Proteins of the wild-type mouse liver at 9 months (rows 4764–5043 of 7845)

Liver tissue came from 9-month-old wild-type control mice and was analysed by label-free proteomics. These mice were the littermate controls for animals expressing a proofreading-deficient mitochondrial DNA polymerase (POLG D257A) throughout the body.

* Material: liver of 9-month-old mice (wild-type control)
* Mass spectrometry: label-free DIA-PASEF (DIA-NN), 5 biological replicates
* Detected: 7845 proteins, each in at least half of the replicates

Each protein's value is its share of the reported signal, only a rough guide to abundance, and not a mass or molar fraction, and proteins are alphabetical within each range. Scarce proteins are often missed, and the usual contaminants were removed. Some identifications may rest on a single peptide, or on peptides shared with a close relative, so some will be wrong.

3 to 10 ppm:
* 2310061I04Rik (RIKEN cDNA 2310061I04 gene)
* Abhd10 (Palmitoyl-protein thioesterase ABHD10, mitochondrial)
* Acat3 (Acetyl-Coenzyme A acetyltransferase 3)
* Actr1a (Alpha-centractin)
* AI182371 (Expressed sequence AI182371)
* Aif1 (Allograft inflammatory factor 1)
* Alg14 (UDP-N-acetylglucosamine transferase subunit ALG14)
* Alkbh7 (Alpha-ketoglutarate-dependent dioxygenase alkB homolog 7, mitochondrial)
* Alox5ap (Arachidonate 5-lipoxygenase-activating protein)
* Anapc5 (Anaphase-promoting complex subunit 5)
* Ankhd1 (Ankyrin repeat and KH domain containing 1)
* Apcs (Serum amyloid P-component)
* Apon (Apolipoprotein N)
* Arfgap3 (ADP-ribosylation factor GTPase-activating protein 3)
* Arhgap30 (Rho GTPase-activating protein 30)
* Arhgap42 (Rho GTPase-activating protein 42)
* Arl2 (ADP-ribosylation factor-like protein 2)
* Armc10 (Armadillo repeat-containing protein 10)
* B3gat3 (Galactosylgalactosylxylosylprotein 3-beta-glucuronosyltransferase 3)
* Bloc1s3 (Biogenesis of lysosome-related organelles complex 1 subunit 3)
* Btnl9 (Butyrophilin-like protein 9)
* Bud31 (Protein BUD31 homolog)
* C1galt1 (Glycoprotein-N-acetylgalactosamine 3-beta-galactosyltransferase 1)
* Camk2g (Calcium/calmodulin-dependent protein kinase type II subunit gamma)
* Cc2d1a (Coiled-coil and C2 domain-containing protein 1A)
* Ccdc50 (Coiled-coil domain-containing protein 50)
* Ccdc88b (Coiled-coil domain-containing protein 88B)
* Cd180 (CD180 antigen)
* Cd2bp2 (CD2 antigen cytoplasmic tail-binding protein 2)
* Cd9 (CD9 antigen)
* Cdh1 (Cadherin-1)
* Cebpz (CCAAT/enhancer-binding protein zeta)
* Celsr2 (Cadherin EGF LAG seven-pass G-type receptor 2)
* Cenpe (Centromere-associated protein E)
* Champ1 (Chromosome alignment-maintaining phosphoprotein 1)
* Clca4a (Calcium-activated chloride channel regulator 4A)
* Clptm1l (Lipid scramblase CLPTM1L)
* Coa6 (Cytochrome c oxidase assembly factor 6 homolog)
* Cox19 (Cytochrome c oxidase assembly protein COX19)
* Cpne2 (Copine-2)
* Cwc27 (Spliceosome-associated protein CWC27 homolog)
* Cwf19l2 (CWF19-like protein 2)
* Cyba (Cytochrome b-245 light chain)
* Cyp2ab1 (Cyp2ab1 protein)
* Cyria (CYFIP-related Rac1 interactor A)
* Cyth1 (Cytohesin-1)
* D17h6s53e (Uncharacterized protein C6orf47 homolog)
* D3Ertd751e (UPF0462 protein C4orf33 homolog)
* Dcaf13 (DDB1- and CUL4-associated factor 13)
* Ddx20 (Probable ATP-dependent RNA helicase DDX20)
* Ddx51 (ATP-dependent RNA helicase DDX51)
* Dguok (Deoxyguanosine kinase, mitochondrial)
* Dhrs13 (Dehydrogenase/reductase SDR family member 13)
* Dipk2a (Divergent protein kinase domain 2A)
* Dis3l (DIS3-like exonuclease 1)
* Dnajc15 (DnaJ homolog subfamily C member 15)
* Dnajc24 (DnaJ homolog subfamily C member 24)
* Dock6 (Dedicator of cytokinesis protein 6)
* Dpf2 (Zinc finger protein ubi-d4)
* Dpy30 (Protein dpy-30 homolog)
* Dtd1 (D-aminoacyl-tRNA deacylase 1)
* Edc3 (Enhancer of mRNA-decapping protein 3)
* Edem3 (ER degradation-enhancing alpha-mannosidase-like protein 3)
* Eif4enif1 (Eukaryotic translation initiation factor 4E transporter)
* Emg1 (Ribosomal RNA small subunit methyltransferase NEP1)
* Emp3 (Epithelial membrane protein 3)
* Ep300 (Histone acetyltransferase p300)
* Epdr1 (Mammalian ependymin-related protein 1)
* Erlin1 (Erlin-1)
* Errfi1 (ERBB receptor feedback inhibitor 1)
* Esf1 (ESF1 homolog)
* Evl (Ena/VASP-like protein)
* Exosc6 (Exosome complex component MTR3)
* Fam20b (Glycosaminoglycan xylosylkinase)
* Fbxw9 (F-box/WD repeat-containing protein 9)
* Fgl2 (Fibroleukin)
* Fitm2 (Acyl-coenzyme A diphosphatase FITM2)
* Fmc1 (Protein FMC1 homolog)
* Fmo3 (Flavin-containing monooxygenase 3)
* Fnbp1l (Formin-binding protein 1-like)
* Fnbp4 (Formin-binding protein 4)
* Foxred1 (FAD-dependent oxidoreductase domain-containing protein 1)
* Frg1 (Protein FRG1)
* Fuom (Fucose mutarotase)
* Gabpa (GA-binding protein alpha chain)
* gag-pol (Putative gag-pol protein)
* Gatad2b (Transcriptional repressor p66-beta)
* Gca (Grancalcin)
* Gdpgp1 (GDP-D-glucose phosphorylase 1)
* Gemin4 (Gem-associated protein 4)
* Ggt5 (Glutathione hydrolase 5 proenzyme)
* Glmp (Glycosylated lysosomal membrane protein)
* Gm12250 (Interferon-gamma-inducible GTPase 10)
* Gpalpp1 (GPALPP motifs-containing protein 1)
* Gpr182 (G-protein coupled receptor 182)
* Gpr39 (G-protein coupled receptor 39)
* Gsk3a (Glycogen synthase kinase-3 alpha)
* Gucy1a2 (Guanylate cyclase soluble subunit alpha-2)
* H2-Aa (H-2 class II histocompatibility antigen, A-B alpha chain)
* H2-T23 (H-2 class I histocompatibility antigen, D-37 alpha chain)
* Hmga1 (High mobility group protein HMG-I/HMG-Y)
* Hnf1a (Hepatocyte nuclear factor 1-alpha)
* Hnf4a (Hepatocyte nuclear factor 4-alpha)
* Hook2 (Protein Hook homolog 2)
* Hras (GTPase HRas)
* Icam2 (Intercellular adhesion molecule 2)
* Ifi205a (Interferon-activable protein 205-A)
* Il6st (Interleukin-6 receptor subunit beta)
* Impa2 (Inositol monophosphatase 2)
* Ints10 (Integrator complex subunit 10)
* Ints11 (Integrator complex subunit 11)
* Irf2bpl (Probable E3 ubiquitin-protein ligase IRF2BPL)
* Irgm2 (Immunity-related GTPase family M protein 2)
* Kiaa0319l (Dyslexia-associated protein KIAA0319-like protein)
* Kif13a (Kinesin-like protein KIF13A)
* Kif1c (Kinesin-like protein KIF1C)
* Kpna1 (Importin subunit alpha-5)
* Krtcap2 (Dolichyl-diphosphooligosaccharide--protein glycosyltransferase subunit KCP2)
* Lamtor5 (Ragulator complex protein LAMTOR5)
* Limch1 (LIM and calponin homology domains-containing protein 1)
* Lpin2 (Phosphatidate phosphatase LPIN2)
* Lpl (Lipoprotein lipase)
* Lrch1 (Leucine-rich repeat and calponin homology domain-containing protein 1)
* Lsm12 (Protein LSM12)
* Luzp1 (Leucine zipper protein 1)
* Lyrm7 (Complex III assembly factor LYRM7)
* Magi1 (Membrane-associated guanylate kinase, WW and PDZ domain-containing protein 1)
* Man1b1 (Endoplasmic reticulum mannosyl-oligosaccharide 1,2-alpha-mannosidase)
* Map1lc3b (Microtubule-associated protein 1 light chain 3 beta)
* Map3k5 (Mitogen-activated protein kinase kinase kinase 5)
* Marcksl1 (MARCKS-related protein)
* Mbd2 (Methyl-CpG-binding domain protein 2)
* Mcrip2 (MAPK regulated corepressor interacting protein 2)
* Mepce (7SK snRNA methylphosphate capping enzyme)
* Mettl13 (eEF1A lysine and N-terminal methyltransferase)
* Mindy3 (Ubiquitin carboxyl-terminal hydrolase MINDY-3)
* Mrpl32 (Large ribosomal subunit protein bL32m)
* Mrpl42 (Large ribosomal subunit protein mL42)
* Mrpl48 (Large ribosomal subunit protein mL48)
* Mrpl55 (Large ribosomal subunit protein mL55)
* Mrps18a (Large ribosomal subunit protein mL66)
* Msto1 (Protein misato homolog 1)
* Mtmr12 (Myotubularin-related protein 12)
* Mtmr3 (Phosphatidylinositol-3,5-bisphosphate 3-phosphatase MTMR3)
* Mtpap (Poly(A) RNA polymerase, mitochondrial)
* Mup17 (Major urinary protein 17)
* Naa20 (N-alpha-acetyltransferase 20)
* Ncbp2 (Nuclear cap-binding protein subunit 2)
* Ncbp2as2 (Ncbp2 antisense 2 (head to head))
* Ncor2 (Nuclear receptor corepressor 2)
* Nelfe (Negative elongation factor E)
* Nfic (Nuclear factor 1 C-type)
* Nifk (MKI67 FHA domain-interacting nucleolar phosphoprotein)
* Nip7 (60S ribosome subunit biogenesis protein NIP7 homolog)
* Nob1 (RNA-binding protein NOB1)
* Noc2l (Nucleolar complex protein 2 homolog)
* Noc4l (Nucleolar complex protein 4 homolog)
* Nol8 (Nucleolar protein 8)
* Nop10 (H/ACA ribonucleoprotein complex subunit 3)
* Npas2 (Neuronal PAS domain-containing protein 2)
* Npm3 (Nucleoplasmin-3)
* Nrbf2 (Nuclear receptor-binding factor 2)
* Nsd3 (Histone-lysine N-methyltransferase NSD3)
* Nudt14 (Uridine diphosphate glucose pyrophosphatase NUDT14)
* Nudt3 (Diphosphoinositol polyphosphate phosphohydrolase 1)
* Ocrl (Inositol polyphosphate 5-phosphatase OCRL)
* Oxld1 (Oxidoreductase-like domain-containing protein 1)
* Palm (Paralemmin-1)
* Parg (Poly(ADP-ribose) glycohydrolase)
* Pex10 (Peroxisome biogenesis factor 10)
* Pex12 (Peroxisome assembly protein 12)
* Pgs1 (CDP-diacylglycerol--glycerol-3-phosphate 3-phosphatidyltransferase, mitochondrial)
* Phf2 (Lysine-specific demethylase PHF2)
* Phka1 (Phosphorylase b kinase regulatory subunit alpha, skeletal muscle isoform)
* Phospho1 (Phosphoethanolamine/phosphocholine phosphatase)
* Pikfyve (1-phosphatidylinositol 3-phosphate 5-kinase)
* Pip4k2b (Phosphatidylinositol 5-phosphate 4-kinase type-2 beta)
* Pja1 (E3 ubiquitin-protein ligase Praja-1)
* Plch1 (1-phosphatidylinositol 4,5-bisphosphate phosphodiesterase eta-1)
* Plscr1 (Phospholipid scramblase 1)
* Pofut2 (GDP-fucose protein O-fucosyltransferase 2)
* Pole (DNA polymerase epsilon catalytic subunit A)
* Pop1 (Processing of 1, ribonuclease P/MRP family, (S. cerevisiae))
* Ppil4 (Peptidyl-prolyl cis-trans isomerase-like 4)
* Prkaca (cAMP-dependent protein kinase catalytic subunit alpha)
* Prkd3 (Serine/threonine-protein kinase D3)
* Prorp (Mitochondrial ribonuclease P catalytic subunit)
* Prox1 (Prospero homeobox protein 1)
* Ptcd2 (Pentatricopeptide repeat-containing protein 2, mitochondrial)
* Ptpn2 (Tyrosine-protein phosphatase non-receptor type 2)
* Pvalb (Parvalbumin alpha)
* Pwp1 (Periodic tryptophan protein 1 homolog)
* Q8C3W1 (Uncharacterized protein C1orf198 homolog)
* Qrich1 (Transcriptional regulator QRICH1)
* Qrsl1 (Glutamyl-tRNA(Gln) amidotransferase subunit A, mitochondrial)
* Rala (Ras-related protein Ral-A)
* Ralgapa2 (Ral GTPase-activating protein subunit alpha-2)
* Ramac (RNA guanine-N7 methyltransferase activating subunit)
* Rarres2 (Retinoic acid receptor responder protein 2)
* Rbm7 (RNA-binding protein 7)
* Reps1 (RalBP1-associated Eps domain-containing protein 1)
* Retreg3 (Reticulophagy regulator 3)
* Rfc1 (Replication factor C subunit 1)
* Ring1 (E3 ubiquitin-protein ligase RING1)
* Rmnd5a (E3 ubiquitin-protein ligase RMND5A)
* Rnf14 (E3 ubiquitin-protein ligase RNF14)
* Rpa3 (Replication protein A 14 kDa subunit)
* Rpp25l (Ribonuclease P protein subunit p25-like protein)
* Rpp30 (Ribonuclease P protein subunit p30)
* S100a4 (Protein S100-A4)
* Sash3 (SAM and SH3 domain-containing protein 3)
* Sdc4 (Syndecan-4)
* Selenos (Selenoprotein S)
* Serinc3 (Serine incorporator 3)
* Serpine2 (Glia-derived nexin)
* Sgsh (Mutant heparan N-sulfatase)
* Slc16a2 (Monocarboxylate transporter 8)
* Slc44a1 (Choline transporter-like protein 1)
* Slc4a1ap (Solute carrier family 4 (anion exchanger), member 1, adaptor protein)
* Slc66a2 (Solute carrier family 66 member 2)
* Slc8a1 (Sodium/calcium exchanger 1)
* Smad2 (Mothers against decapentaplegic homolog 2)
* Smad4 (Mothers against decapentaplegic homolog 4)
* Smarcb1 (SWI/SNF-related matrix-associated actin-dependent regulator of chromatin subfamily B member 1)
* Smc2 (Structural maintenance of chromosomes protein 2)
* Smyd1 (Histone-lysine N-methyltransferase Smyd1)
* Smyd2 (N-lysine methyltransferase SMYD2)
* Snrpf (Small nuclear ribonucleoprotein F)
* Sort1 (Sortilin)
* Sparc (SPARC)
* Spout1 (28S rRNA (uridine-N(3))-methyltransferase)
* Srxn1 (Sulfiredoxin-1)
* St3gal5 (Lactosylceramide alpha-2,3-sialyltransferase)
* Stk16 (Serine/threonine-protein kinase 16)
* Stk3 (Serine/threonine-protein kinase 3)
* Stk38l (Serine/threonine-protein kinase 38-like)
* Stra6l (Stimulated by retinoic acid gene 6 protein-like)
* Strip1 (Striatin-interacting protein 1)
* Stx18 (Syntaxin-18)
* Stx2 (Syntaxin-2)
* Stx6 (Syntaxin-6)
* Syngr2 (Synaptogyrin-2)
* Tbc1d4 (TBC1 domain family member 4)
* Tbxas1 (Thromboxane-A synthase)
* TCAIM (T-cell activation inhibitor, mitochondrial)
* Tgtp2/Tgtp1 (T-cell-specific guanine nucleotide triphosphate-binding protein 2)
* Thoc6 (THO complex subunit 6 homolog)
* Tiam2 (Rho guanine nucleotide exchange factor TIAM2)
* Timm10b (Mitochondrial import inner membrane translocase subunit Tim10 B)
* Tmcc1 (Transmembrane and coiled-coil domains protein 1)
* Tmed3 (Transmembrane emp24 domain-containing protein 3)
* Tmem168 (Transmembrane protein 168)
* Tmem186 (Transmembrane protein 186)
* Tmem256 (Transmembrane protein 256)
* Tmf1 (TATA element modulatory factor)
* Tomm40l (Mitochondrial import receptor subunit TOM40B)
* Tp53bp2 (Apoptosis-stimulating of p53 protein 2)
* Tra2a (Transformer-2 protein homolog alpha)
* Trafd1 (TRAF-type zinc finger domain-containing protein 1)
* Trim12c (Tripartite motif-containing 12C)
* Trmt1 (tRNA (guanine(26)-N(2))-dimethyltransferase)
* Trmt11 (tRNA (guanine(10)-N(2))-methyltransferase TRMT11)
* Ttc4 (Tetratricopeptide repeat protein 4)
* Tubgcp2 (Gamma-tubulin complex component 2)
* Txndc9 (Thioredoxin domain-containing protein 9)
* Ube2b (Ubiquitin-conjugating enzyme E2 B)
* Ubp1 (Upstream-binding protein 1)
* Uckl1 (Uridine-cytidine kinase-like 1)
* Unc119b (Protein unc-119 homolog B)
* Uqcc3 (Ubiquinol-cytochrome-c reductase complex assembly factor 3)
* Uri1 (Unconventional prefoldin RPB5 interactor)
* Utp18 (U3 small nucleolar RNA-associated protein 18 homolog)
* Vamp5 (Vesicle-associated membrane protein 5)
* Wac (WW domain-containing adapter protein with coiled-coil)
* Wdr3 (WD repeat-containing protein 3)
* Wdr55 (WD repeat-containing protein 55)
* Wdr74 (WD repeat-containing protein 74)
* Zbtb7a (Zinc finger and BTB domain-containing protein 7A)
* Zc3h7b (Zinc finger CCCH type containing 7B)
* Znf830 (Zinc finger protein 830)